# Chaetomium thermophilum RNA helicase (CTHT_0009470)

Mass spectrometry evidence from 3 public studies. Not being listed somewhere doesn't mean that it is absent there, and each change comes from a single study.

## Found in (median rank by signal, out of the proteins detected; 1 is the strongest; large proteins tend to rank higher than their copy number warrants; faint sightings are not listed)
• cultured cells — #1400 of 5000 (1 study)
• mycelium — #1800 of 3700 (1 study)

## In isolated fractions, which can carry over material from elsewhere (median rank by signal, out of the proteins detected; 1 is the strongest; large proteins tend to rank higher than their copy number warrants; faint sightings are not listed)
• cultured cells, high-molecular-weight SEC fractions — #530 of 3000 (1 study)